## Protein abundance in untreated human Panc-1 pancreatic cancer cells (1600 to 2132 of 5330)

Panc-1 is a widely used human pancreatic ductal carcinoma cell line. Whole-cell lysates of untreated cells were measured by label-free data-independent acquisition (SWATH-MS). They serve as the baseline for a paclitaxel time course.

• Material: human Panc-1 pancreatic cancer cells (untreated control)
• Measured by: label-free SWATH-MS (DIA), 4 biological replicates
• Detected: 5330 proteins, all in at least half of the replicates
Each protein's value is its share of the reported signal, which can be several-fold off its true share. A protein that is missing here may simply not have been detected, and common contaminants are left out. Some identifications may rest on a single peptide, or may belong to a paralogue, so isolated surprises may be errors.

1600. ADISSP  78 ppm
1601. NCAPG  77 ppm
1602. TOLLIP  77 ppm
1603. TAX1BP3  77 ppm
1604. DHRS7  77 ppm
1605. OGT  77 ppm
1606. CERS2  77 ppm
1607. SCO1  77 ppm
1608. UBE2E1  77 ppm
1609. NUP153  77 ppm
1610. SEC63  77 ppm
1611. CCDC86  77 ppm
1612. PLOD1  77 ppm
1613. SEPTIN11  76 ppm
1614. PDXDC1  76 ppm
1615. PPP2R1B  76 ppm
1616. PAIP1  76 ppm
1617. SCFD1  76 ppm
1618. HTATIP2  76 ppm
1619. CHM  76 ppm
1620. TBL3  76 ppm
1621. SLC35A4  76 ppm
1622. CHDH  76 ppm
1623. TNS3  76 ppm
1624. CTNNBL1  76 ppm
1625. EBP  76 ppm
1626. NUP210  76 ppm
1627. ISOC1  76 ppm
1628. DNTTIP1  75 ppm
1629. SAMD4B  75 ppm
1630. ADRM1  75 ppm
1631. PADI2  75 ppm
1632. LARP4  75 ppm
1633. PXN  75 ppm
1634. RTN3  75 ppm
1635. ARL1  75 ppm
1636. NUP43  75 ppm
1637. TPR  75 ppm
1638. NDUFAF2  75 ppm
1639. VAMP3  75 ppm
1640. RNPS1  74 ppm
1641. PICALM  74 ppm
1642. GPAA1  74 ppm
1643. DR1  74 ppm
1644. NDUFS5  74 ppm
1645. MTDH  74 ppm
1646. SLX9  74 ppm
1647. GGH  74 ppm
1648. NUBP1  74 ppm
1649. ATP6V1E1  74 ppm
1650. LARP1  74 ppm
1651. KLC4  74 ppm
1652. OXSR1  74 ppm
1653. HGS  74 ppm
1654. SKIC8  74 ppm
1655. MSH2  74 ppm
1656. SAFB  74 ppm
1657. HNRNPUL1  74 ppm
1658. RAB32  73 ppm
1659. EIF2B4  73 ppm
1660. ZRANB2  73 ppm
1661. PPL  73 ppm
1662. HKDC1  73 ppm
1663. SMC3  73 ppm
1664. PDE12  73 ppm
1665. HACD3  73 ppm
1666. PPCS  73 ppm
1667. MRPL18  73 ppm
1668. TXLNA  73 ppm
1669. GNL3L  73 ppm
1670. SF3B6  73 ppm
1671. RAB5A  73 ppm
1672. GSTK1  73 ppm
1673. ANK2  73 ppm
1674. GALNT2  73 ppm
1675. RELA  73 ppm
1676. ZC3H15  72 ppm
1677. PPA2  72 ppm
1678. GPX1  72 ppm
1679. TPM2  72 ppm
1680. DCTN1  72 ppm
1681. MT-ATP8  72 ppm
1682. PELP1  72 ppm
1683. NUDCD2  72 ppm
1684. SUCLG2  72 ppm
1685. SLK  71 ppm
1686. AP3M1  71 ppm
1687. GRWD1  71 ppm
1688. PMVK  71 ppm
1689. RBM12  71 ppm
1690. TCERG1  71 ppm
1691. NDRG3  71 ppm
1692. RTRAF  71 ppm
1693. CAMK2D  71 ppm
1694. SHROOM3  71 ppm
1695. MRPL44  71 ppm
1696. NXF1  71 ppm
1697. MRPL21  71 ppm
1698. PMPCB  71 ppm
1699. SRPRA  71 ppm
1700. PGRMC2  71 ppm
1701. STON2  70 ppm
1702. GNAS  70 ppm
1703. PPIC  70 ppm
1704. BOP1  70 ppm
1705. GNL2  70 ppm
1706. GSR  70 ppm
1707. ACO1  70 ppm
1708. CAVIN3  70 ppm
1709. SLC27A2  70 ppm
1710. ISOC2  70 ppm
1711. TTC1  70 ppm
1712. TIMM23  70 ppm
1713. NSA2  70 ppm
1714. PRRC1  70 ppm
1715. TIMM9  70 ppm
1716. ABCF2  70 ppm
1717. ADAR  69 ppm
1718. MLEC  69 ppm
1719. ATOX1  69 ppm
1720. MRPS2  69 ppm
1721. PRMT3  69 ppm
1722. TIGAR  69 ppm
1723. PON2  69 ppm
1724. NUP155  69 ppm
1725. ECPAS  69 ppm
1726. EPHX1  69 ppm
1727. STARD13  69 ppm
1728. NDUFA2  69 ppm
1729. ARHGEF2  69 ppm
1730. MRPL19  69 ppm
1731. TMED9  69 ppm
1732. DDX50  69 ppm
1733. UCK2  69 ppm
1734. GORASP2  68 ppm
1735. APOO  68 ppm
1736. STXBP1  68 ppm
1737. MRPS33  68 ppm
1738. EPS8L2  68 ppm
1739. RBM25  68 ppm
1740. MPST  68 ppm
1741. ABRACL  68 ppm
1742. VPS52  68 ppm
1743. GIPC1  68 ppm
1744. CHP1  68 ppm
1745. FIS1  68 ppm
1746. CCS  68 ppm
1747. ACSL4  68 ppm
1748. TBCE  68 ppm
1749. ALDH4A1  68 ppm
1750. RHOT2  67 ppm
1751. DARS2  67 ppm
1752. LONP1  67 ppm
1753. TIMM17A  67 ppm
1754. PQBP1  67 ppm
1755. PGM2  67 ppm
1756. MRPL49  67 ppm
1757. NCDN  67 ppm
1758. MYO5C  67 ppm
1759. NECAP2  67 ppm
1760. EXOC2  67 ppm
1761. ARHGEF1  67 ppm
1762. STX7  67 ppm
1763. MTA2  67 ppm
1764. AK6  67 ppm
1765. L3HYPDH  67 ppm
1766. PMM2  67 ppm
1767. THY1  67 ppm
1768. GAR1  67 ppm
1769. UBE2T  66 ppm
1770. PPT1  66 ppm
1771. SRSF10  66 ppm
1772. ROCK2  66 ppm
1773. ANKFY1  66 ppm
1774. SNRPB2  66 ppm
1775. CSNK2B  66 ppm
1776. ZC3HAV1  66 ppm
1777. GGCT  66 ppm
1778. CSK  66 ppm
1779. PCBP3  66 ppm
1780. MRPL43  66 ppm
1781. RAB6C  66 ppm
1782. ORMDL2  66 ppm
1783. TTC5  66 ppm
1784. MRPS12  66 ppm
1785. VMP1  66 ppm
1786. COPS5  66 ppm
1787. AHCYL1  66 ppm
1788. SART1  66 ppm
1789. LAMP2  66 ppm
1790. ARL8B  66 ppm
1791. ATF1  66 ppm
1792. UBAP1  66 ppm
1793. C17orf75  65 ppm
1794. DCTPP1  65 ppm
1795. PARD6B  65 ppm
1796. CLCC1  65 ppm
1797. ATXN10  65 ppm
1798. CBFB  65 ppm
1799. NNT  65 ppm
1800. TRAPPC9  65 ppm
1801. GBF1  65 ppm
1802. HTATSF1  65 ppm
1803. CCDC124  65 ppm
1804. GNG5  65 ppm
1805. CD70  65 ppm
1806. ACOT13  65 ppm
1807. TES  65 ppm
1808. CHMP2A  65 ppm
1809. POTEJ  65 ppm
1810. NOL11  65 ppm
1811. PRAF2  65 ppm
1812. LAS1L  65 ppm
1813. NUDT5  64 ppm
1814. CLINT1  64 ppm
1815. TMEM230  64 ppm
1816. RAB9A  64 ppm
1817. TRIM25  64 ppm
1818. GCLM  64 ppm
1819. COPS2  64 ppm
1820. CDC73  64 ppm
1821. FKBP9  64 ppm
1822. TOMM5  64 ppm
1823. ABCD3  64 ppm
1824. ATP6V1G1  64 ppm
1825. RETSAT  64 ppm
1826. STAT5B  64 ppm
1827. TSPO  63 ppm
1828. KIF11  63 ppm
1829. FOXJ2  63 ppm
1830. DDX39A  63 ppm
1831. THOP1  63 ppm
1832. ME1  63 ppm
1833. PNO1  63 ppm
1834. HEBP2  63 ppm
1835. PRPSAP1  63 ppm
1836. MMS19  63 ppm
1837. BID  63 ppm
1838. NDUFA5  63 ppm
1839. MRPL37  63 ppm
1840. NDUFAB1  63 ppm
1841. DIMT1  63 ppm
1842. GMPPA  63 ppm
1843. LSS  63 ppm
1844. SMARCA5  63 ppm
1845. NOL6  63 ppm
1846. PIP4K2C  63 ppm
1847. ATP6V1C1  63 ppm
1848. ITGA6  63 ppm
1849. RPF2  63 ppm
1850. CPSF6  63 ppm
1851. IDH3B  63 ppm
1852. DDX19A  63 ppm
1853. IST1  63 ppm
1854. COX17  62 ppm
1855. SLC35B2  62 ppm
1856. TK1  62 ppm
1857. OGA  62 ppm
1858. F11R  62 ppm
1859. FRYL  62 ppm
1860. HRAS  62 ppm
1861. OCIAD2  62 ppm
1862. MRPL2  62 ppm
1863. UGGT1  62 ppm
1864. CPD  62 ppm
1865. PWP2  62 ppm
1866. ATP6V1B2  62 ppm
1867. UBL5  62 ppm
1868. DCUN1D5  62 ppm
1869. WASL  62 ppm
1870. POFUT1  61 ppm
1871. DHPS  61 ppm
1872. SCAMP4  61 ppm
1873. EIF2AK2  61 ppm
1874. AP1S1  61 ppm
1875. AFG3L2  61 ppm
1876. GOLT1B  61 ppm
1877. XRCC4  61 ppm
1878. NIBAN2  61 ppm
1879. VASP  61 ppm
1880. RAB34  61 ppm
1881. STXBP3  61 ppm
1882. EI24  61 ppm
1883. GLRX5  61 ppm
1884. RFT1  61 ppm
1885. RAB23  61 ppm
1886. LGALS3  60 ppm
1887. PRPF31  60 ppm
1888. ERBB4  60 ppm
1889. NAPA  60 ppm
1890. TRIP13  60 ppm
1891. MRPS22  60 ppm
1892. PUS1  60 ppm
1893. DNASE2  60 ppm
1894. NLN  60 ppm
1895. KLC2  60 ppm
1896. PNN  60 ppm
1897. NARS2  60 ppm
1898. TACC2  60 ppm
1899. ITGA5  60 ppm
1900. DUSP3  60 ppm
1901. PTGES2  60 ppm
1902. CSTF2  60 ppm
1903. CHRAC1  60 ppm
1904. EDC4  60 ppm
1905. KRR1  60 ppm
1906. PURB  60 ppm
1907. VKORC1L1  60 ppm
1908. RPS6KA4  60 ppm
1909. MRPL53  59 ppm
1910. ENY2  59 ppm
1911. SMAP1  59 ppm
1912. CHD4  59 ppm
1913. MRPL20  59 ppm
1914. PAPSS2  59 ppm
1915. NDST1  59 ppm
1916. PTGR1  59 ppm
1917. PTCD3  59 ppm
1918. POLR2L  59 ppm
1919. EXOSC2  59 ppm
1920. TSR1  59 ppm
1921. MRPS18A  59 ppm
1922. CUL5  59 ppm
1923. CHMP5  59 ppm
1924. CZIB  59 ppm
1925. TMA7  59 ppm
1926. NDUFS7  59 ppm
1927. EARS2  59 ppm
1928. NIPSNAP1  58 ppm
1929. LANCL1  58 ppm
1930. TPMT  58 ppm
1931. TECR  58 ppm
1932. CUL4B  58 ppm
1933. PODXL  58 ppm
1934. GPD2  58 ppm
1935. TTLL12  58 ppm
1936. C8orf82  58 ppm
1937. PPP1R12A  58 ppm
1938. SFN  58 ppm
1939. TIMM8B  58 ppm
1940. STK26  58 ppm
1941. NCBP2  58 ppm
1942. THOC2  58 ppm
1943. CBX5  58 ppm
1944. RANBP2  58 ppm
1945. CCAR1  58 ppm
1946. PYGL  58 ppm
1947. FAF1  58 ppm
1948. SNX1  58 ppm
1949. NDUFB1  58 ppm
1950. PHIP  58 ppm
1951. TRA2A  57 ppm
1952. PPIH  57 ppm
1953. HLTF  57 ppm
1954. POLR1C  57 ppm
1955. NT5DC1  57 ppm
1956. SCAF8  57 ppm
1957. SYAP1  57 ppm
1958. H3C1  57 ppm
1959. NPC1  57 ppm
1960. ATP5PF  57 ppm
1961. FDPS  57 ppm
1962. RTCA  57 ppm
1963. MYDGF  57 ppm
1964. RRP1B  57 ppm
1965. LIN7C  57 ppm
1966. QTRT1  57 ppm
1967. USP7  57 ppm
1968. WDR18  57 ppm
1969. CLPX  57 ppm
1970. JMJD6  57 ppm
1971. TBP  57 ppm
1972. ARL6IP1  57 ppm
1973. TMA16  57 ppm
1974. CKS1B  56 ppm
1975. METAP2  56 ppm
1976. PIGT  56 ppm
1977. VPS4B  56 ppm
1978. LSM6  56 ppm
1979. CHMP1B  56 ppm
1980. VDAC3  56 ppm
1981. YKT6  56 ppm
1982. COA4  56 ppm
1983. NUFIP2  56 ppm
1984. DNAJC3  56 ppm
1985. RHEB  56 ppm
1986. PTRHD1  56 ppm
1987. HS1BP3  56 ppm
1988. ARFGAP1  56 ppm
1989. PCYOX1  56 ppm
1990. CASP3  56 ppm
1991. MRPL39  56 ppm
1992. NUDT16  56 ppm
1993. NTPCR  55 ppm
1994. SHTN1  55 ppm
1995. CAV2  55 ppm
1996. MRPL13  55 ppm
1997. AP3D1  55 ppm
1998. TMX3  55 ppm
1999. SLC25A12  55 ppm
2000. TWF2  55 ppm
2001. MSH6  55 ppm
2002. STIM1  55 ppm
2003. CLUAP1  55 ppm
2004. CYP51A1  55 ppm
2005. MOCS2  55 ppm
2006. PWP1  55 ppm
2007. CLIP1  55 ppm
2008. ERAL1  55 ppm
2009. NDUFA8  55 ppm
2010. POFUT2  55 ppm
2011. CHMP1A  55 ppm
2012. CPSF3  55 ppm
2013. KIF2A  55 ppm
2014. USP39  54 ppm
2015. SACS  54 ppm
2016. EIF2B2  54 ppm
2017. YES1  54 ppm
2018. LYPLAL1  54 ppm
2019. DNAJC11  54 ppm
2020. TMEM126A  54 ppm
2021. UBASH3B  54 ppm
2022. MRPL40  54 ppm
2023. RGPD8  54 ppm
2024. NUP188  54 ppm
2025. AFAP1  54 ppm
2026. PLEKHG2  54 ppm
2027. MRGBP  54 ppm
2028. FTH1  54 ppm
2029. UBA6  54 ppm
2030. SUPT6H  54 ppm
2031. RAB1A  54 ppm
2032. PRPF4  54 ppm
2033. MTX1  54 ppm
2034. RAD21  54 ppm
2035. UTP14A  54 ppm
2036. RDH14  54 ppm
2037. CNPY3  54 ppm
2038. GMPPB  54 ppm
2039. KYAT1  54 ppm
2040. ATP6V0A1  54 ppm
2041. MRTFB  54 ppm
2042. NUP160  54 ppm
2043. UBL4A  53 ppm
2044. TKFC  53 ppm
2045. SNW1  53 ppm
2046. TOR4A  53 ppm
2047. PRKAA1  53 ppm
2048. CELF2  53 ppm
2049. SUN1  53 ppm
2050. GNPNAT1  53 ppm
2051. LRRC40  53 ppm
2052. IMP3  53 ppm
2053. MINPP1  53 ppm
2054. DIS3  53 ppm
2055. CCNB1  53 ppm
2056. ADAM10  53 ppm
2057. TMEM11  53 ppm
2058. TXNDC9  53 ppm
2059. ENO2  53 ppm
2060. DNAJC7  53 ppm
2061. FAHD1  53 ppm
2062. KIF4A  53 ppm
2063. LLPH  53 ppm
2064. MVD  52 ppm
2065. CHTOP  52 ppm
2066. MRPL24  52 ppm
2067. FAM98A  52 ppm
2068. SLC25A22  52 ppm
2069. UTP18  52 ppm
2070. CELF1  52 ppm
2071. NRDC  52 ppm
2072. AAK1  52 ppm
2073. MAP2K1  52 ppm
2074. FAM50A  52 ppm
2075. CDK11B  52 ppm
2076. RTKN  52 ppm
2077. PSMD10  52 ppm
2078. MORF4L2  52 ppm
2079. WDR12  52 ppm
2080. RPP25L  52 ppm
2081. ERH  52 ppm
2082. DNAJC19  52 ppm
2083. MTX2  52 ppm
2084. GM2A  52 ppm
2085. TBCC  52 ppm
2086. TRAPPC3  52 ppm
2087. DRAP1  51 ppm
2088. TBRG4  51 ppm
2089. PDS5A  51 ppm
2090. ATG7  51 ppm
2091. CUL1  51 ppm
2092. UCHL5  51 ppm
2093. FHL1  51 ppm
2094. APOE  51 ppm
2095. CNOT2  51 ppm
2096. NIP7  51 ppm
2097. IVD  51 ppm
2098. SLC29A1  51 ppm
2099. QSOX1  51 ppm
2100. SUMF2  51 ppm
2101. PPP1CB  51 ppm
2102. NHP2  51 ppm
2103. CNOT1  51 ppm
2104. CHID1  51 ppm
2105. PRKAG1  51 ppm
2106. EIF2B5  51 ppm
2107. SERPINB1  51 ppm
2108. QNG1  51 ppm
2109. NMD3  51 ppm
2110. TM9SF2  51 ppm
2111. POLE3  51 ppm
2112. PFKM  51 ppm
2113. DNAJC10  51 ppm
2114. CNIH4  51 ppm
2115. THOC3  51 ppm
2116. EMC3  51 ppm
2117. SF3B4  51 ppm
2118. BPNT1  51 ppm
2119. OXCT2  50 ppm
2120. HELLS  50 ppm
2121. DNAJC13  50 ppm
2122. DPH6  50 ppm
2123. MYCBP  50 ppm
2124. NQO2  50 ppm
2125. MRPS5  50 ppm
2126. CDIPT  50 ppm
2127. GTPBP3  50 ppm
2128. FOXK1  50 ppm
2129. DDRGK1  50 ppm
2130. PRXL2A  50 ppm
2131. PREB  50 ppm
2132. ARMC5  50 ppm